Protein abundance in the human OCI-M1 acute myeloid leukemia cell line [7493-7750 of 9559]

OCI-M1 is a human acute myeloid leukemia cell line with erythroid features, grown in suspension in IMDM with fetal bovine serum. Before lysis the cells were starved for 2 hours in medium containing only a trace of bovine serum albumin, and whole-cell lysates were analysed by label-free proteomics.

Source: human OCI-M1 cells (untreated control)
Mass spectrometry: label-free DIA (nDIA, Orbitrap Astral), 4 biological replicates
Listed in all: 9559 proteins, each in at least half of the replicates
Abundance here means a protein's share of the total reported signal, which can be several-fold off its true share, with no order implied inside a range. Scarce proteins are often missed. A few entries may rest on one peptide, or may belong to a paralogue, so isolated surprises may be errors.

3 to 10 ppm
ABAT 4-aminobutyrate aminotransferase, mitochondrial
ACSS3 Acyl-CoA synthetase short-chain family member 3, mitochondrial
ADGRL1 Adhesion G protein-coupled receptor L1
ANKRD10 Ankyrin repeat domain-containing protein 10
ANKRD11 Ankyrin repeat domain-containing protein 11
ANKRD16 Ankyrin repeat domain-containing protein 16
ANKRD22 Ankyrin repeat domain-containing protein 22
ANKRD26 Ankyrin repeat domain-containing protein 26
AP5S1 AP-5 complex subunit sigma-1
ARHGAP21 Rho GTPase-activating protein 21
ARLN Sarcoplasmic/endoplasmic reticulum calcium ATPase regulator ARLN
ASB1 Ankyrin repeat and SOCS box protein 1
ASB9 Ankyrin repeat and SOCS box protein 9
ATP23 Mitochondrial inner membrane protease ATP23 homolog
BAZ2B Bromodomain adjacent to zinc finger domain protein 2B
BCL2L12 Bcl-2-like protein 12
BHMT Betaine--homocysteine S-methyltransferase 1
BNIP3L BCL2/adenovirus E1B 19 kDa protein-interacting protein 3-like
BTBD10 BTB/POZ domain-containing protein 10
BTD Biotinidase
C1orf43 Protein C1orf43
C2orf88 Small membrane A-kinase anchor protein
CACNB2 Voltage-dependent L-type calcium channel subunit beta-2
CACNB3 Voltage-dependent L-type calcium channel subunit beta-3
CALHM2 Calcium homeostasis modulator protein 2
CAMKK1 Calcium/calmodulin-dependent protein kinase kinase 1
CAPN5 Calpain-5
CCDC144CP Putative coiled-coil domain-containing protein 144C
CDK10 Cyclin-dependent kinase 10
CDK18 Cyclin-dependent kinase 18
CENPA Histone H3-like centromeric protein A
CENPT Centromere protein T
CEP20 Centrosomal protein 20
CEP57 Centrosomal protein of 57 kDa
CERS1 Ceramide synthase 1
CHKB Choline/ethanolamine kinase
CHPT1 Cholinephosphotransferase 1
CINP Cyclin-dependent kinase 2-interacting protein
CKM Creatine kinase M-type
CLEC2B C-type lectin domain family 2 member B
CLK1 Dual specificity protein kinase CLK1
CLN8 Protein CLN8
COL10A1 Collagen alpha-1(X) chain
COX10 Protoheme IX farnesyltransferase, mitochondrial
CRACD Capping protein-inhibiting regulator of actin dynamics
CRPPA D-ribitol-5-phosphate cytidylyltransferase
CSNK1G1 Casein kinase I isoform gamma-1
CTC1 CST complex subunit CTC1
CUL9 Cullin-9
DCAF4 DDB1- and CUL4-associated factor 4
DCAF8L2 DDB1- and CUL4-associated factor 8-like protein 2
DCBLD2 Discoidin, CUB and LCCL domain-containing protein 2
DENND10 DENN domain-containing protein 10
DEPDC7 DEP domain-containing protein 7
DEPTOR DEP domain-containing mTOR-interacting protein
DLC1 Rho GTPase-activating protein 7
DLG5 Disks large homolog 5
DNAH10 Dynein axonemal heavy chain 10
DNAH11 Dynein axonemal heavy chain 11
DNAJB5 DnaJ homolog subfamily B member 5
DNAJC30 DnaJ homolog subfamily C member 30, mitochondrial
DNAJC5 DnaJ homolog subfamily C member 5
DUSP22 Dual specificity protein phosphatase 22
DZIP3 E3 ubiquitin-protein ligase DZIP3
EFNA1 Ephrin-A1
ELOVL6 Very long chain fatty acid elongase 6
EMC10 ER membrane protein complex subunit 10
ENTPD5 Nucleoside diphosphate phosphatase ENTPD5
ETS2 Protein C-ets-2
EZH1 Histone-lysine N-methyltransferase EZH1
FAM168A Protein FAM168A
FANCB Fanconi anemia group B protein
FBXO9 F-box only protein 9
FBXW9 F-box/WD repeat-containing protein 9
FCGRT IgG receptor FcRn large subunit p51
FCHO1 F-BAR domain only protein 1
FES Tyrosine-protein kinase Fes/Fps
FGFR3 Fibroblast growth factor receptor 3
FNIP1 Folliculin-interacting protein 1
FOXO3 Forkhead box protein O3
FRY Protein furry homolog
FZD4 Frizzled-4
GALNT5 Polypeptide N-acetylgalactosaminyltransferase 5
GDF15 Growth/differentiation factor 15
GGACT Gamma-glutamylaminecyclotransferase
GJA1 Gap junction alpha-1 protein
GLCCI1 Glucocorticoid-induced transcript 1 protein
GLIPR2 Golgi-associated plant pathogenesis-related protein 1
GORAB RAB6-interacting golgin
GTF3C6 General transcription factor 3C polypeptide 6
HDHD3 Haloacid dehalogenase-like hydrolase domain-containing protein 3
HELB DNA helicase B
HEMK2 Methyltransferase HEMK2
HERC3 Probable E3 ubiquitin-protein ligase HERC3
HIVEP2 Transcription factor HIVEP2
HMOX1 Heme oxygenase 1
HOMER3 Homer protein homolog 3
HPS4 BLOC-3 complex member HPS4
HPSE2 Inactive heparanase-2
HSPBAP1 HSPB1-associated protein 1
IDNK Probable gluconokinase
IFI44 Interferon-induced protein 44
IFT172 Intraflagellar transport protein 172 homolog
IFT70A Intraflagellar transport protein 70A
IL18R1 Interleukin-18 receptor 1
IRF6 Interferon regulatory factor 6
IRF7 Interferon regulatory factor 7
ITGB1BP1 Integrin beta-1-binding protein 1
JMJD8 JmjC domain-containing protein 8
JOSD1 Josephin-1
KANSL2 KAT8 regulatory NSL complex subunit 2
KAT2A Histone acetyltransferase KAT2A
KBTBD4 Kelch repeat and BTB domain-containing protein 4
KCNE3 Potassium voltage-gated channel subfamily E member 3
KCTD18 BTB/POZ domain-containing protein KCTD18
LAMB1 Laminin subunit beta-1
LCAT Phosphatidylcholine-sterol acyltransferase
LEPROTL1 Leptin receptor overlapping transcript-like 1
LRIG1 Leucine-rich repeats and immunoglobulin-like domains protein 1
LRRC1 Leucine-rich repeat-containing protein 1
LZTS2 Leucine zipper putative tumor suppressor 2
MAN2B2 Epididymis-specific alpha-mannosidase
MAPK7 Mitogen-activated protein kinase 7
MAPKAPK5 MAP kinase-activated protein kinase 5
MELK Maternal embryonic leucine zipper kinase
METAP1D Methionine aminopeptidase 1D, mitochondrial
MFHAS1 Malignant fibrous histiocytoma-amplified sequence 1
MIF4GD MIF4G domain-containing protein
MKRN1 E3 ubiquitin-protein ligase makorin-1
MLX Max-like protein X
MPO Myeloperoxidase
MRM2 rRNA methyltransferase 2, mitochondrial
MT-ND6 NADH-ubiquinone oxidoreductase chain 6
MTMR4 Phosphatidylinositol-3,5-bisphosphate 3-phosphatase MTMR4
MYO5A Unconventional myosin-Va
N4BP2L1 NEDD4-binding protein 2-like 1
NAA38 N-alpha-acetyltransferase 38, NatC auxiliary subunit
NAPEPLD N-acyl-phosphatidylethanolamine-hydrolyzing phospholipase D
NATD1 Protein NATD1
NLRP1 NACHT, LRR and PYD domains-containing protein 1
NMRK1 Nicotinamide riboside kinase 1
NPAT Protein NPAT
NRROS Transforming growth factor beta activator LRRC33
NUDT14 Uridine diphosphate glucose pyrophosphatase NUDT14
ODF2L Protein BCAP
OSBPL7 Oxysterol-binding protein-related protein 7
OSMR Oncostatin-M-specific receptor subunit beta
OTUD5 OTU domain-containing protein 5
OXLD1 Oxidoreductase-like domain-containing protein 1
PDCD7 Programmed cell death protein 7
PEX6 Peroxisomal ATPase PEX6
PGAP2 Acyltransferase PGAP2
PHF12 PHD finger protein 12
PHF20 PHD finger protein 20
PHLDA2 Pleckstrin homology-like domain family A member 2
PHTF2 Protein PHTF2
PIGBOS1 Protein PIGBOS1
PIGG GPI ethanolamine phosphate transferase 2, catalytic subunit
PIM2 Serine/threonine-protein kinase pim-2
PITX2 Pituitary homeobox 2
PKIG cAMP-dependent protein kinase inhibitor gamma
PLAUR Urokinase plasminogen activator surface receptor
PLEK Pleckstrin
PLEKHA3 Pleckstrin homology domain-containing family A member 3
PLEKHG3 Pleckstrin homology domain-containing family G member 3
PLEKHM1 Pleckstrin homology domain-containing family M member 1
PNPLA4 Patatin-like phospholipase domain-containing protein 4
POSTN Periostin
PPP1R12C Protein phosphatase 1 regulatory subunit 12C
PPP1R37 Protein phosphatase 1 regulatory subunit 37
PPP2R3C Serine/threonine-protein phosphatase 2A regulatory subunit B'' subunit gamma
PRDM15 PR domain zinc finger protein 15
PRR14L Protein PRR14L
PRXL2C Peroxiredoxin-like 2C
PSRC1 Proline/serine-rich coiled-coil protein 1
PTPN18 Tyrosine-protein phosphatase non-receptor type 18
R3HCC1L Coiled-coil domain-containing protein R3HCC1L
RAB39B Ras-related protein Rab-39B
RAD9A Cell cycle checkpoint control protein RAD9A
RBL1 Retinoblastoma-like protein 1
REXO5 RNA exonuclease 5
RGN Regucalcin
RGS19 Regulator of G-protein signaling 19
RILPL1 RILP-like protein 1
RIT1 GTP-binding protein Rit1
RNF41 E3 ubiquitin-protein ligase NRDP1
RTL8A Retrotransposon Gag-like protein 8A
RWDD2B RWD domain-containing protein 2B
SAV1 Protein salvador homolog 1
SEMA7A Semaphorin-7A
SIK2 Serine/threonine-protein kinase SIK2
SIRT7 NAD-dependent protein deacetylase sirtuin-7
SLC25A43 Solute carrier family 25 member 43
SLC2A4 Solute carrier family 2, facilitated glucose transporter member 4
SLC35B3 Adenosine 3'-phospho 5'-phosphosulfate transporter 2
SLC38A9 Neutral amino acid transporter 9
SLC39A1 Zinc transporter ZIP1
SLC6A8 Sodium- and chloride-dependent creatine transporter 1
SLC9A1 Sodium/hydrogen exchanger 1
SLC9A6 Sodium/hydrogen exchanger 6
SLX4 Structure-specific endonuclease subunit SLX4
SMDT1 Essential MCU regulator, mitochondrial
SMPDL3B Acid sphingomyelinase-like phosphodiesterase 3b
SMYD4 Protein-lysine N-methyltransferase SMYD4
SNAPC2 snRNA-activating protein complex subunit 2
SNX16 Sorting nexin-16
SNX19 Sorting nexin-19
SSH2 Protein phosphatase Slingshot homolog 2
STARD13 StAR-related lipid transfer protein 13
STMN3 Stathmin-3
STRIP2 Striatin-interacting protein 2
STX3 Syntaxin-3
STXBP4 Syntaxin-binding protein 4
SYNJ2BP Synaptojanin-2-binding protein
TAF13 Transcription initiation factor TFIID subunit 13
TATDN2 3'-5' RNA nuclease TATDN2
TBC1D14 TBC1 domain family member 14
TFE3 Transcription factor E3
THBS2 Thrombospondin-2
TLCD1 TLC domain-containing protein 1
TLE4 Transducin-like enhancer protein 4
TMEM102 Transmembrane protein 102
TMEM138 Transmembrane protein 138
TMEM185B Transmembrane protein 185B
TNS1 Tensin-1
TOPORS E3 ubiquitin-protein ligase Topors
TPST1 Protein-tyrosine sulfotransferase 1
TRIM13 E3 ubiquitin-protein ligase TRIM13
TTC12 Tetratricopeptide repeat protein 12
TUG1 Taurine up-regulated 1 protein
TUSC1 Tumor suppressor candidate gene 1 protein
UBN2 Ubinuclein-2
UBOX5 RING finger protein 37
UCP2 Dicarboxylate carrier SLC25A8
USF2 Upstream stimulatory factor 2
USP27X Ubiquitin carboxyl-terminal hydrolase 27
WDR19 WD repeat-containing protein 19
WDR91 WD repeat-containing protein 91
WIPI1 WD repeat domain phosphoinositide-interacting protein 1
XK Endoplasmic reticulum membrane adapter protein XK
YAE1 Protein YAE1 homolog
YJU2B Probable splicing factor YJU2B
YY1AP1 YY1-associated protein 1
ZBTB14 Zinc finger and BTB domain-containing protein 14
ZCCHC7 Zinc finger CCHC domain-containing protein 7
ZFYVE21 Zinc finger FYVE domain-containing protein 21
ZNF100 Zinc finger protein 100
ZNF131 Zinc finger protein 131
ZNF280D Zinc finger protein 280D
ZNF397 Zinc finger protein 397
ZNF428 Zinc finger protein 428
ZNF430 Zinc finger protein 430
ZNF521 Zinc finger protein 521
ZNF561 Zinc finger protein 561
ZNF589 Zinc finger protein 589
ZNF613 Zinc finger protein 613
ZNF696 Zinc finger protein 696
ZRSR2 U2 small nuclear ribonucleoprotein auxiliary factor 35 kDa subunit-related protein 2